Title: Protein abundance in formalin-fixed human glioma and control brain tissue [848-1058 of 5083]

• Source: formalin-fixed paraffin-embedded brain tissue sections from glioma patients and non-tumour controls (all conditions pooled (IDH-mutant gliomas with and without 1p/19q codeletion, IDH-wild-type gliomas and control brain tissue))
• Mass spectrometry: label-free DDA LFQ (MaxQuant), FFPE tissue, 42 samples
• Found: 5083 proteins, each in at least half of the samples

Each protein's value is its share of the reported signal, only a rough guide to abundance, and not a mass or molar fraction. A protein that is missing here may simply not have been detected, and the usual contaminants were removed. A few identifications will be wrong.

{"Gene": "BLVRA", "Description": "Biliverdin reductase A", "Share (%)": 0.018}
{"Gene": "DSTN", "Description": "Destrin", "Share (%)": 0.018}
{"Gene": "CSDE1", "Description": "Cold shock domain-containing protein E1", "Share (%)": 0.018}
{"Gene": "CDH2", "Description": "Cadherin-2", "Share (%)": 0.018}
{"Gene": "PSIP1", "Description": "PC4 and SFRS1-interacting protein", "Share (%)": 0.018}
{"Gene": "NIPSNAP2", "Description": "Protein NipSnap homolog 2", "Share (%)": 0.018}
{"Gene": "KIF21A", "Description": "Kinesin-like protein KIF21A", "Share (%)": 0.018}
{"Gene": "CD47", "Description": "Leukocyte surface antigen CD47", "Share (%)": 0.018}
{"Gene": "NADK2", "Description": "NAD kinase 2, mitochondrial", "Share (%)": 0.018}
{"Gene": "SH3BGRL", "Description": "Adapter SH3BGRL", "Share (%)": 0.018}
{"Gene": "COL1A2", "Description": "Collagen alpha-2(I) chain", "Share (%)": 0.018}
{"Gene": "GRB2", "Description": "Growth factor receptor-bound protein 2", "Share (%)": 0.018}
{"Gene": "CKAP4", "Description": "Cytoskeleton-associated protein 4", "Share (%)": 0.018}
{"Gene": "SYNM", "Description": "Synemin", "Share (%)": 0.018}
{"Gene": "SAMHD1", "Description": "Deoxynucleoside triphosphate triphosphohydrolase SAMHD1", "Share (%)": 0.017}
{"Gene": "PIN1", "Description": "Peptidyl-prolyl cis-trans isomerase NIMA-interacting 1", "Share (%)": 0.017}
{"Gene": "ANK3", "Description": "Ankyrin-3", "Share (%)": 0.017}
{"Gene": "PMP2", "Description": "Myelin P2 protein", "Share (%)": 0.017}
{"Gene": "EFTUD2", "Description": "116 kDa U5 small nuclear ribonucleoprotein component", "Share (%)": 0.017}
{"Gene": "GMFB", "Description": "Glia maturation factor beta", "Share (%)": 0.017}
{"Gene": "GPX1", "Description": "Glutathione peroxidase 1", "Share (%)": 0.017}
{"Gene": "ACAT2", "Description": "Acetyl-CoA acetyltransferase, cytosolic", "Share (%)": 0.017}
{"Gene": "PLXNA1", "Description": "Plexin-A1", "Share (%)": 0.017}
{"Gene": "MECP2", "Description": "Methyl-CpG-binding protein 2", "Share (%)": 0.017}
{"Gene": "SF3B1", "Description": "Splicing factor 3B subunit 1", "Share (%)": 0.017}
{"Gene": "RAD23B", "Description": "UV excision repair protein RAD23 homolog B", "Share (%)": 0.017}
{"Gene": "RUVBL1", "Description": "RuvB-like 1", "Share (%)": 0.017}
{"Gene": "PSME1", "Description": "Proteasome activator complex subunit 1", "Share (%)": 0.017}
{"Gene": "UGGT1", "Description": "UDP-glucose:glycoprotein glucosyltransferase 1", "Share (%)": 0.017}
{"Gene": "SRSF3", "Description": "Serine/arginine-rich splicing factor 3", "Share (%)": 0.017}
{"Gene": "LANCL2", "Description": "LanC-like protein 2", "Share (%)": 0.017}
{"Gene": "MAP1LC3A", "Description": "Microtubule-associated protein 1 light chain 3 alpha", "Share (%)": 0.017}
{"Gene": "PITPNA", "Description": "Phosphatidylinositol transfer protein alpha isoform", "Share (%)": 0.017}
{"Gene": "NDUFA10", "Description": "NADH dehydrogenase [ubiquinone] 1 alpha subcomplex subunit 10, mitochondrial", "Share (%)": 0.017}
{"Gene": "RAB6B", "Description": "Ras-related protein Rab-6B", "Share (%)": 0.017}
{"Gene": "PCCA", "Description": "Propionyl-CoA carboxylase alpha chain, mitochondrial", "Share (%)": 0.017}
{"Gene": "SRCIN1", "Description": "SRC kinase signaling inhibitor 1", "Share (%)": 0.017}
{"Gene": "DDAH2", "Description": "Putative hydrolase DDAH2", "Share (%)": 0.017}
{"Gene": "CSNK2A1/CSNK2A3", "Description": "Casein kinase II subunit alpha", "Share (%)": 0.017}
{"Gene": "HDGF", "Description": "Hepatoma-derived growth factor", "Share (%)": 0.017}
{"Gene": "CP", "Description": "Ceruloplasmin", "Share (%)": 0.017}
{"Gene": "CASK", "Description": "Peripheral plasma membrane protein CASK", "Share (%)": 0.017}
{"Gene": "USO1", "Description": "General vesicular transport factor p115", "Share (%)": 0.017}
{"Gene": "ABLIM1", "Description": "Actin-binding LIM protein 1", "Share (%)": 0.017}
{"Gene": "PSMB1", "Description": "Proteasome subunit beta type-1", "Share (%)": 0.017}
{"Gene": "PSMC1", "Description": "26S proteasome regulatory subunit 4", "Share (%)": 0.017}
{"Gene": "POTEE", "Description": "POTE ankyrin domain family member E", "Share (%)": 0.017}
{"Gene": "DDT/DDTL", "Description": "D-dopachrome decarboxylase", "Share (%)": 0.017}
{"Gene": "GLTP", "Description": "Glycolipid transfer protein", "Share (%)": 0.017}
{"Gene": "SLC20A2", "Description": "Sodium-dependent phosphate transporter 2", "Share (%)": 0.017}
{"Gene": "HZGJ", "Description": "Dynein axonemal assembly factor 10", "Share (%)": 0.017}
{"Gene": "KIF1A", "Description": "Kinesin-like protein KIF1A", "Share (%)": 0.017}
{"Gene": "ATP6V1F", "Description": "V-type proton ATPase subunit F", "Share (%)": 0.017}
{"Gene": "NIPSNAP1", "Description": "Protein NipSnap homolog 1", "Share (%)": 0.016}
{"Gene": "RPL11", "Description": "Large ribosomal subunit protein uL5", "Share (%)": 0.016}
{"Gene": "CYB5R1", "Description": "NADH-cytochrome b5 reductase 1", "Share (%)": 0.016}
{"Gene": "COPB2", "Description": "Coatomer subunit beta'", "Share (%)": 0.016}
{"Gene": "MYO1D", "Description": "Unconventional myosin-Id", "Share (%)": 0.016}
{"Gene": "GPHN", "Description": "Gephyrin", "Share (%)": 0.016}
{"Gene": "MARCKSL1", "Description": "MARCKS-related protein", "Share (%)": 0.016}
{"Gene": "TXNRD1", "Description": "Thioredoxin reductase 1, cytoplasmic", "Share (%)": 0.016}
{"Gene": "COPB1", "Description": "Coatomer subunit beta", "Share (%)": 0.016}
{"Gene": "RPL15", "Description": "Large ribosomal subunit protein eL15", "Share (%)": 0.016}
{"Gene": "COPS4", "Description": "COP9 signalosome complex subunit 4", "Share (%)": 0.016}
{"Gene": "SSB", "Description": "Lupus La protein", "Share (%)": 0.016}
{"Gene": "RAB5C", "Description": "Ras-related protein Rab-5C", "Share (%)": 0.016}
{"Gene": "RPL27A", "Description": "Large ribosomal subunit protein uL15", "Share (%)": 0.016}
{"Gene": "SEC31A", "Description": "Protein transport protein Sec31A", "Share (%)": 0.016}
{"Gene": "BSG", "Description": "Basigin", "Share (%)": 0.016}
{"Gene": "PNP", "Description": "Purine nucleoside phosphorylase", "Share (%)": 0.016}
{"Gene": "SAMM50", "Description": "Sorting and assembly machinery component 50 homolog", "Share (%)": 0.016}
{"Gene": "EIF4A3", "Description": "Eukaryotic initiation factor 4A-III", "Share (%)": 0.016}
{"Gene": "HDLBP", "Description": "Vigilin", "Share (%)": 0.016}
{"Gene": "CACNA2D1", "Description": "Voltage-dependent calcium channel subunit alpha-2/delta-1", "Share (%)": 0.016}
{"Gene": "PBXIP1", "Description": "Pre-B-cell leukemia transcription factor-interacting protein 1", "Share (%)": 0.016}
{"Gene": "PSMC2", "Description": "26S proteasome regulatory subunit 7", "Share (%)": 0.016}
{"Gene": "TMPO", "Description": "Lamina-associated polypeptide 2, isoforms beta/gamma", "Share (%)": 0.016}
{"Gene": "APPL1", "Description": "DCC-interacting protein 13-alpha", "Share (%)": 0.016}
{"Gene": "RARS1", "Description": "Arginine--tRNA ligase, cytoplasmic", "Share (%)": 0.016}
{"Gene": "MAOA", "Description": "Amine oxidase [flavin-containing] A", "Share (%)": 0.016}
{"Gene": "RPL18", "Description": "Large ribosomal subunit protein eL18", "Share (%)": 0.016}
{"Gene": "PEPD", "Description": "Xaa-Pro dipeptidase", "Share (%)": 0.016}
{"Gene": "ATP8A1", "Description": "Phospholipid-transporting ATPase IA", "Share (%)": 0.016}
{"Gene": "TSN", "Description": "Translin", "Share (%)": 0.016}
{"Gene": "PLIN3", "Description": "Perilipin-3", "Share (%)": 0.016}
{"Gene": "SCARB2", "Description": "Lysosome membrane protein 2", "Share (%)": 0.016}
{"Gene": "VPS26B", "Description": "Vacuolar protein sorting-associated protein 26B", "Share (%)": 0.016}
{"Gene": "YARS1", "Description": "Tyrosine--tRNA ligase, cytoplasmic", "Share (%)": 0.016}
{"Gene": "ANKFY1", "Description": "Rabankyrin-5", "Share (%)": 0.016}
{"Gene": "SNX3", "Description": "Sorting nexin-3", "Share (%)": 0.016}
{"Gene": "SEC14L2", "Description": "SEC14-like protein 2", "Share (%)": 0.016}
{"Gene": "TPT1", "Description": "Translationally-controlled tumor protein", "Share (%)": 0.016}
{"Gene": "ATP5PF", "Description": "ATP synthase peripheral stalk subunit F6, mitochondrial", "Share (%)": 0.016}
{"Gene": "LIN7C", "Description": "Protein lin-7 homolog C", "Share (%)": 0.016}
{"Gene": "ATP5MF", "Description": "ATP synthase F(0) complex subunit f, mitochondrial", "Share (%)": 0.016}
{"Gene": "PSMC5", "Description": "26S proteasome regulatory subunit 8", "Share (%)": 0.016}
{"Gene": "SLC12A5", "Description": "Solute carrier family 12 member 5", "Share (%)": 0.016}
{"Gene": "DYNC1I2", "Description": "Cytoplasmic dynein 1 intermediate chain 2", "Share (%)": 0.016}
{"Gene": "CPNE6", "Description": "Copine-6", "Share (%)": 0.016}
{"Gene": "GNA11", "Description": "Guanine nucleotide-binding protein subunit alpha-11", "Share (%)": 0.016}
{"Gene": "ALCAM", "Description": "CD166 antigen", "Share (%)": 0.016}
{"Gene": "CRKL", "Description": "Crk-like protein", "Share (%)": 0.016}
{"Gene": "PSMA5", "Description": "Proteasome subunit alpha type-5", "Share (%)": 0.016}
{"Gene": "COX7A2", "Description": "Cytochrome c oxidase subunit 7A2, mitochondrial", "Share (%)": 0.016}
{"Gene": "IMPA1", "Description": "Inositol monophosphatase 1", "Share (%)": 0.016}
{"Gene": "NDUFB10", "Description": "NADH dehydrogenase [ubiquinone] 1 beta subcomplex subunit 10", "Share (%)": 0.016}
{"Gene": "PLS3", "Description": "Plastin-3", "Share (%)": 0.016}
{"Gene": "HPX", "Description": "Hemopexin", "Share (%)": 0.016}
{"Gene": "FBXO2", "Description": "F-box only protein 2", "Share (%)": 0.016}
{"Gene": "IVD", "Description": "Isovaleryl-CoA dehydrogenase, mitochondrial", "Share (%)": 0.016}
{"Gene": "HSP90AB4P", "Description": "Putative heat shock protein HSP 90-beta 4", "Share (%)": 0.016}
{"Gene": "NAXE", "Description": "NAD(P)H-hydrate epimerase", "Share (%)": 0.016}
{"Gene": "ANP32A", "Description": "Acidic leucine-rich nuclear phosphoprotein 32 family member A", "Share (%)": 0.016}
{"Gene": "UPF1", "Description": "Regulator of nonsense transcripts 1", "Share (%)": 0.016}
{"Gene": "RPS6", "Description": "Small ribosomal subunit protein eS6", "Share (%)": 0.016}
{"Gene": "TTR", "Description": "Transthyretin", "Share (%)": 0.015}
{"Gene": "IARS2", "Description": "Isoleucine--tRNA ligase, mitochondrial", "Share (%)": 0.015}
{"Gene": "EIF4B", "Description": "Eukaryotic translation initiation factor 4B", "Share (%)": 0.015}
{"Gene": "STAT1", "Description": "Signal transducer and activator of transcription 1-alpha/beta", "Share (%)": 0.015}
{"Gene": "SYNPO", "Description": "Synaptopodin", "Share (%)": 0.015}
{"Gene": "GTF2I", "Description": "General transcription factor II-I", "Share (%)": 0.015}
{"Gene": "PSD3", "Description": "PH and SEC7 domain-containing protein 3", "Share (%)": 0.015}
{"Gene": "LCP1", "Description": "Plastin-2", "Share (%)": 0.015}
{"Gene": "NAXD", "Description": "ATP-dependent (S)-NAD(P)H-hydrate dehydratase", "Share (%)": 0.015}
{"Gene": "LARS1", "Description": "Leucine--tRNA ligase, cytoplasmic", "Share (%)": 0.015}
{"Gene": "HBG1", "Description": "Hemoglobin subunit gamma-1", "Share (%)": 0.015}
{"Gene": "PSMC3", "Description": "26S proteasome regulatory subunit 6A", "Share (%)": 0.015}
{"Gene": "RPL10", "Description": "Large ribosomal subunit protein uL16", "Share (%)": 0.015}
{"Gene": "COMT", "Description": "Catechol O-methyltransferase", "Share (%)": 0.015}
{"Gene": "PRKCG", "Description": "Protein kinase C gamma type", "Share (%)": 0.015}
{"Gene": "AFG3L2", "Description": "Mitochondrial inner membrane m-AAA protease component AFG3L2", "Share (%)": 0.015}
{"Gene": "GNAZ", "Description": "Guanine nucleotide-binding protein G(z) subunit alpha", "Share (%)": 0.015}
{"Gene": "DMTN", "Description": "Dematin", "Share (%)": 0.015}
{"Gene": "NOP56", "Description": "Nucleolar protein 56", "Share (%)": 0.015}
{"Gene": "HSD17B12", "Description": "Very-long-chain 3-oxoacyl-CoA reductase", "Share (%)": 0.015}
{"Gene": "KIF5B", "Description": "Kinesin-1 heavy chain", "Share (%)": 0.015}
{"Gene": "RIDA", "Description": "2-iminobutanoate/2-iminopropanoate deaminase", "Share (%)": 0.015}
{"Gene": "IGLL5", "Description": "", "Share (%)": 0.015}
{"Gene": "ACOT1", "Description": "Acyl-coenzyme A thioesterase 1", "Share (%)": 0.015}
{"Gene": "PSMA3", "Description": "Proteasome subunit alpha type-3", "Share (%)": 0.015}
{"Gene": "COL1A1", "Description": "Collagen alpha-1(I) chain", "Share (%)": 0.015}
{"Gene": "ATP6AP1", "Description": "V-type proton ATPase subunit S1", "Share (%)": 0.015}
{"Gene": "PCYOX1", "Description": "Prenylcysteine oxidase 1", "Share (%)": 0.015}
{"Gene": "PAK2", "Description": "Serine/threonine-protein kinase PAK 2", "Share (%)": 0.015}
{"Gene": "TARS1", "Description": "Threonine--tRNA ligase 1, cytoplasmic", "Share (%)": 0.015}
{"Gene": "GNG12", "Description": "Guanine nucleotide-binding protein G(I)/G(S)/G(O) subunit gamma-12", "Share (%)": 0.015}
{"Gene": "KCTD12", "Description": "BTB/POZ domain-containing protein KCTD12", "Share (%)": 0.015}
{"Gene": "BRD2", "Description": "Bromodomain-containing protein 2", "Share (%)": 0.015}
{"Gene": "MYO6", "Description": "Unconventional myosin-VI", "Share (%)": 0.015}
{"Gene": "PSMB2", "Description": "Proteasome subunit beta type-2", "Share (%)": 0.015}
{"Gene": "VGF", "Description": "Neurosecretory protein VGF", "Share (%)": 0.015}
{"Gene": "ENDOD1", "Description": "Endonuclease domain-containing 1 protein", "Share (%)": 0.015}
{"Gene": "SERPINC1", "Description": "Antithrombin-III", "Share (%)": 0.015}
{"Gene": "CARS1", "Description": "Cysteine--tRNA ligase, cytoplasmic", "Share (%)": 0.015}
{"Gene": "SUGT1", "Description": "Protein SGT1 homolog", "Share (%)": 0.015}
{"Gene": "GPM6B", "Description": "Neuronal membrane glycoprotein M6-b", "Share (%)": 0.015}
{"Gene": "SRC", "Description": "Proto-oncogene tyrosine-protein kinase Src", "Share (%)": 0.015}
{"Gene": "EIF2S1", "Description": "Eukaryotic translation initiation factor 2 subunit 1", "Share (%)": 0.015}
{"Gene": "AP1M1", "Description": "AP-1 complex subunit mu-1", "Share (%)": 0.015}
{"Gene": "LAMB2", "Description": "Laminin subunit beta-2", "Share (%)": 0.014}
{"Gene": "HSDL2", "Description": "Hydroxysteroid dehydrogenase-like protein 2", "Share (%)": 0.014}
{"Gene": "ACSL6", "Description": "Long-chain-fatty-acid--CoA ligase 6", "Share (%)": 0.014}
{"Gene": "DGLUCY", "Description": "D-glutamate cyclase, mitochondrial", "Share (%)": 0.014}
{"Gene": "ATAD3A", "Description": "ATPase family AAA domain-containing protein 3A", "Share (%)": 0.014}
{"Gene": "AAK1", "Description": "AP2-associated protein kinase 1", "Share (%)": 0.014}
{"Gene": "CUL3", "Description": "Cullin-3", "Share (%)": 0.014}
{"Gene": "RPS15A", "Description": "Small ribosomal subunit protein uS8", "Share (%)": 0.014}
{"Gene": "GNL1", "Description": "Guanine nucleotide-binding protein-like 1", "Share (%)": 0.014}
{"Gene": "AP1G1", "Description": "AP-1 complex subunit gamma-1", "Share (%)": 0.014}
{"Gene": "YBX1", "Description": "Y-box-binding protein 1", "Share (%)": 0.014}
{"Gene": "PIP4K2A", "Description": "Phosphatidylinositol 5-phosphate 4-kinase type-2 alpha", "Share (%)": 0.014}
{"Gene": "CTNND1", "Description": "Catenin delta-1", "Share (%)": 0.014}
{"Gene": "CYFIP1", "Description": "Cytoplasmic FMR1-interacting protein 1", "Share (%)": 0.014}
{"Gene": "EEF1B2", "Description": "Elongation factor 1-beta", "Share (%)": 0.014}
{"Gene": "PALS2", "Description": "Protein PALS2", "Share (%)": 0.014}
{"Gene": "TAGLN", "Description": "Transgelin", "Share (%)": 0.014}
{"Gene": "CADM4", "Description": "Cell adhesion molecule 4", "Share (%)": 0.014}
{"Gene": "ERMN", "Description": "Ermin", "Share (%)": 0.014}
{"Gene": "SRP72", "Description": "Signal recognition particle subunit SRP72", "Share (%)": 0.014}
{"Gene": "MTPN", "Description": "Myotrophin", "Share (%)": 0.014}
{"Gene": "APOD", "Description": "Apolipoprotein D", "Share (%)": 0.014}
{"Gene": "ATL3", "Description": "Atlastin-3", "Share (%)": 0.014}
{"Gene": "PRKAR2B", "Description": "cAMP-dependent protein kinase type II-beta regulatory subunit", "Share (%)": 0.014}
{"Gene": "CDS2", "Description": "Phosphatidate cytidylyltransferase 2", "Share (%)": 0.014}
{"Gene": "DHX15", "Description": "ATP-dependent RNA helicase DHX15", "Share (%)": 0.014}
{"Gene": "NPTN", "Description": "Neuroplastin", "Share (%)": 0.014}
{"Gene": "NUDC", "Description": "Nuclear migration protein nudC", "Share (%)": 0.014}
{"Gene": "PSMA6", "Description": "Proteasome subunit alpha type-6", "Share (%)": 0.014}
{"Gene": "GSS", "Description": "Glutathione synthetase", "Share (%)": 0.014}
{"Gene": "FN3K", "Description": "Fructosamine-3-kinase", "Share (%)": 0.014}
{"Gene": "LHPP", "Description": "Phospholysine phosphohistidine inorganic pyrophosphate phosphatase", "Share (%)": 0.014}
{"Gene": "USP7", "Description": "Ubiquitin carboxyl-terminal hydrolase 7", "Share (%)": 0.014}
{"Gene": "IMPDH2", "Description": "Inosine-5'-monophosphate dehydrogenase 2", "Share (%)": 0.014}
{"Gene": "CACYBP", "Description": "Calcyclin-binding protein", "Share (%)": 0.014}
{"Gene": "EIF3B", "Description": "Eukaryotic translation initiation factor 3 subunit B", "Share (%)": 0.014}
{"Gene": "SAR1A", "Description": "Small COPII coat GTPase SAR1A", "Share (%)": 0.014}
{"Gene": "RPL14", "Description": "Large ribosomal subunit protein eL14", "Share (%)": 0.014}
{"Gene": "PSMA4", "Description": "Proteasome subunit alpha type-4", "Share (%)": 0.014}
{"Gene": "PSMC6", "Description": "26S proteasome regulatory subunit 10B", "Share (%)": 0.014}
{"Gene": "SF3B3", "Description": "Splicing factor 3B subunit 3", "Share (%)": 0.014}
{"Gene": "NUTF2", "Description": "Nuclear transport factor 2", "Share (%)": 0.014}
{"Gene": "CLDN11", "Description": "Claudin-11", "Share (%)": 0.014}
{"Gene": "HIBCH", "Description": "3-hydroxyisobutyryl-CoA hydrolase, mitochondrial", "Share (%)": 0.014}
{"Gene": "CST3", "Description": "Cystatin-C", "Share (%)": 0.014}
{"Gene": "RPL26", "Description": "Large ribosomal subunit protein uL24", "Share (%)": 0.014}
{"Gene": "NDUFA4", "Description": "Cytochrome c oxidase subunit NDUFA4", "Share (%)": 0.014}
{"Gene": "RPL12", "Description": "Large ribosomal subunit protein uL11", "Share (%)": 0.014}
{"Gene": "PI4KA", "Description": "Phosphatidylinositol 4-kinase alpha", "Share (%)": 0.014}
{"Gene": "SRSF7", "Description": "Serine/arginine-rich splicing factor 7", "Share (%)": 0.014}
{"Gene": "PGAP1", "Description": "GPI inositol-deacylase", "Share (%)": 0.014}
{"Gene": "CALD1", "Description": "Caldesmon", "Share (%)": 0.014}